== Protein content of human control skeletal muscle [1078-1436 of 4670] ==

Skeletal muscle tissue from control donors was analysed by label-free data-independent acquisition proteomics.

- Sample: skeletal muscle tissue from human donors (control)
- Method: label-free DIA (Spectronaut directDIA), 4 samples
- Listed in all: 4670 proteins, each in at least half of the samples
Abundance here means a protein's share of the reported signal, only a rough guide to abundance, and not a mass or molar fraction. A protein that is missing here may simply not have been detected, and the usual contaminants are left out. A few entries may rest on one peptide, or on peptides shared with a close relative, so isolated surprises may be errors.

gene name	share (ppm)	seen in
HSP90AB4P	37	3/4
COBL	37	4/4
RAB18	37	4/4
AGT	37	4/4
PCCA	37	4/4
CPN2	37	4/4
CAVIN3	37	4/4
CUL5	37	4/4
CUL1	37	4/4
SCRN2	37	4/4
PPP2R2D	37	4/4
PRMT1	36	4/4
MLEC	36	4/4
LCP1	36	4/4
RPL21	36	4/4
NAE1	36	4/4
TAF15	36	4/4
TOMM70	36	4/4
LACTB	36	4/4
PARP1	36	4/4
MICALL1	36	4/4
CACNA1C	36	4/4
FBXO7	36	4/4
GSS	36	4/4
DHRS7B	36	4/4
ERP44	36	4/4
MAP4K4	36	4/4
F13A1	36	4/4
ITGA7	36	4/4
PEPD	36	4/4
PPP1R9A	36	2/4
DNM3	36	4/4
LZIC	36	3/4
AARSD1	36	4/4
RIOK2	35	3/4
HSD17B12	35	4/4
NES	35	4/4
SNRPD2	35	4/4
PLIN2	35	4/4
MYL9	35	4/4
SMARCD1	35	2/4
IPO7	35	4/4
STRAP	35	4/4
PDK2	35	4/4
PLOD2	35	3/4
UBE2K	35	4/4
NIF3L1	35	4/4
ADD1	35	4/4
PSMD14	35	4/4
ABHD10	35	4/4
NAPRT	35	4/4
YWHAH	35	4/4
ACOT7	35	4/4
TXNDC17	35	4/4
EHD3	35	4/4
EIF3J	35	4/4
EDF1	35	4/4
CYRIB	35	4/4
HNRNPDL	35	4/4
RPS24	35	4/4
STT3B	35	4/4
FXR2	35	4/4
CUL4B	35	4/4
ARMT1	35	4/4
TMED10	35	4/4
HSD17B8	35	4/4
ROMO1	34	4/4
RPL28	34	4/4
HNRNPR	34	4/4
KPNA4	34	4/4
NTPCR	34	4/4
LMAN1	34	4/4
PSMD7	34	4/4
HNRNPM	34	4/4
TNXB	34	4/4
RABL3	34	4/4
PON1	34	4/4
NARS1	34	4/4
CYP27A1	34	4/4
PARVB	34	4/4
NEDD8	34	4/4
ABHD14B	34	4/4
XPNPEP1	34	4/4
RPS27L	34	3/4
DNAJA4	34	4/4
VPS4B	34	4/4
HSD17B10	34	4/4
TOLLIP	34	4/4
SKP1	33	4/4
GPC1	33	4/4
MT-ND4	33	4/4
COPS6	33	4/4
MAPRE3	33	4/4
CD68	33	2/4
BOLA2	33	4/4
AK2	33	4/4
LIMS2	33	3/4
LANCL2	33	4/4
IGHV3-38	33	3/4
HNRNPA3	33	4/4
HNRNPH1	33	4/4
LAMP2	33	4/4
FAHD1	33	4/4
VWF	33	4/4
TTN	33	4/4
RPS11	33	4/4
SERPIND1	33	4/4
AGMAT	33	3/4
HNRNPH3	33	4/4
RPL39/RPL39P5	33	3/4
PGRMC2	33	4/4
PPIB	32	4/4
SEPTIN7	32	4/4
RAB12	32	4/4
PPP2R2A	32	4/4
MPI	32	4/4
PIN1	32	4/4
DCAF6	32	4/4
CARM1	32	4/4
ACY1	32	4/4
GCLC	32	4/4
RPL18A	32	4/4
PPM1A	32	4/4
MAT2B	32	4/4
PIN4	32	4/4
SPTBN4	32	4/4
SERBP1	32	4/4
ETHE1	32	4/4
CAB39L	32	4/4
MPDZ	32	3/4
RPS6KA3	32	4/4
LYPLAL1	32	3/4
CPPED1	32	4/4
TKFC	31	4/4
GRB2	31	4/4
TSN	31	4/4
VPS26A	31	4/4
VKORC1L1	31	4/4
F2	31	4/4
FBLL1	31	4/4
SEPTIN2	31	4/4
CAMK2D	31	4/4
ATP5MJ	31	4/4
C11orf68	31	4/4
IBA57	31	4/4
YWHAQ	31	4/4
ARHGAP1	31	4/4
GNA11	31	4/4
EML1	31	4/4
NIBAN1	31	4/4
S100A13	31	4/4
ACLY	31	4/4
IVD	31	4/4
ADPRS	31	4/4
PPP5C	31	4/4
MBNL1	31	4/4
MT-ND3	31	4/4
SERPINA6	31	4/4
THEM6	31	4/4
ARL8B	31	4/4
RPL15	31	4/4
STOML2	31	4/4
UBE2I	31	4/4
HPRT1	30	4/4
TIMM44	30	4/4
ABI3BP	30	4/4
BCAP31	30	4/4
ESYT2	30	4/4
KDSR	30	4/4
NDUFB2	30	2/4
ILF2	30	4/4
PLAA	30	4/4
APEX1	30	4/4
ACAA1	30	4/4
PSMD3	30	4/4
MFAP4	30	4/4
CLU	30	4/4
D2HGDH	30	4/4
IGHV5-51	30	4/4
TIMM50	30	4/4
ABLIM2	30	4/4
NDUFB5	30	4/4
SAR1A	30	4/4
METAP2	30	4/4
COPS3	30	4/4
RELN	30	3/4
COPA	30	4/4
UBE3A	30	4/4
MAP7	30	2/4
EIF4G3	30	4/4
OGDHL	30	2/4
RDH14	30	4/4
IGLV3-25	30	4/4
ASAH1	29	4/4
KGD4	29	4/4
DMTN	29	4/4
IGLV1-51	29	2/4
SSBP1	29	4/4
MAP2K1	29	4/4
COQ3	29	4/4
PRKCSH	29	4/4
IL18	29	2/4
FXR1	29	4/4
HIKESHI	29	4/4
ITGB1BP2	29	4/4
RTN3	29	4/4
ERGIC1	28	4/4
ATAD1	28	4/4
ALPK3	28	4/4
RAB14	28	4/4
ERP29	28	4/4
TIMM21	28	4/4
GLRX	28	4/4
RPS26	28	4/4
TLN2	28	4/4
KPNA6	28	4/4
OTOF	28	2/4
HMGCL	28	4/4
NONO	28	4/4
AFM	28	4/4
CSDE1	28	4/4
H1-2	28	4/4
HMBS	28	4/4
LSS	28	4/4
CLIC1	28	4/4
ACTR3B	28	4/4
MFAP5	28	3/4
EPB41L1	28	4/4
VAT1	28	4/4
RPS21	28	4/4
NIT1	28	4/4
TACO1	27	4/4
COL4A1	27	4/4
COPS7A	27	4/4
SNRPE	27	4/4
TARS1	27	4/4
H1-10	27	4/4
USP9Y	27	4/4
TBCB	27	4/4
RUVBL2	27	4/4
CEPT1	27	3/4
HINT1	27	4/4
PSMC5	27	4/4
CALU	27	4/4
LMAN2	27	4/4
PCBP3	27	4/4
KCTD12	27	4/4
IGHV4-34	27	4/4
ROCK2	27	4/4
RAP1A	27	4/4
CACNA2D2	27	4/4
FABP5	27	4/4
FARSA	27	4/4
ITIH5	27	4/4
MTARC2	27	4/4
RPL10	27	4/4
EIF4E	27	4/4
GFM1	27	4/4
TATDN1	27	4/4
LEMD2	27	4/4
SPTAN1	26	4/4
FSTL5	26	3/4
RHAG	26	2/4
AP1B1	26	4/4
HTRA2	26	4/4
KIF5B	26	4/4
ALDH7A1	26	4/4
NAXD	26	4/4
RTCB	26	4/4
HARS1	26	4/4
UBA3	26	4/4
TAGLN2	26	4/4
NXN	26	4/4
SYT1	26	3/4
ETFRF1	26	4/4
RPLP2	26	4/4
MGLL	26	4/4
DPP3	26	4/4
MPZ	26	4/4
DDX6	26	4/4
PTGES2	26	4/4
GHITM	26	4/4
EIF2S3	26	4/4
ME2	26	4/4
SCRN3	26	4/4
FDPS	26	4/4
ADHFE1	26	4/4
DHRS11	26	3/4
PPIL1	26	4/4
COPS5	26	4/4
SRP9	26	4/4
FECH	26	4/4
MRPS34	26	4/4
CMPK1	26	4/4
DERL1	26	4/4
U2AF2	26	4/4
TPT1	26	4/4
EHD4	26	4/4
SEC11A	26	4/4
CHCHD2	26	3/4
RHOC	26	3/4
FKBP4	26	4/4
SND1	25	4/4
LAMTOR3	25	3/4
TMEM33	25	4/4
HPR	25	4/4
ANP32A	25	4/4
GART	25	4/4
ALDH1L2	25	4/4
TMEM126A	25	4/4
CAVIN2	25	4/4
MAN2C1	25	4/4
ARF4	25	4/4
PSMD9	25	4/4
DNAJC11	25	4/4
FAHD2A	25	4/4
PDXK	25	4/4
RPS12	25	4/4
RABGGTA	25	4/4
IGHV3-72	25	4/4
EIF3H	25	4/4
PGM2L1	25	4/4
MYO18A	25	4/4
POTEI	25	4/4
COASY	25	4/4
DHX40	25	2/4
NRAS	25	4/4
LYRM7	25	4/4
OXCT1	25	4/4
DEK	25	4/4
EIF1AX	25	4/4
CCT6B	25	3/4
CD5L	25	4/4
PCCB	25	4/4
OSBPL1A	25	4/4
TMEM43	25	4/4
PRKAG1	25	4/4
PPP2R5A	25	4/4
AGO1	25	4/4
SESN1	25	4/4
TSFM	25	4/4
STT3A	25	4/4
CSNK2A1	25	4/4
SRP14	25	4/4
STUB1	25	4/4
OSBP	25	4/4
SARNP	25	4/4
APOL1	25	3/4
SRSF2	25	4/4
ATP6V1B2	25	4/4
JCHAIN	25	4/4
RNF7	25	4/4
PFKL	25	4/4
UMPS	25	4/4
MAPRE2	25	4/4
PUDP	24	4/4
COPB1	24	4/4
ELAVL1	24	4/4
SEC24D	24	2/4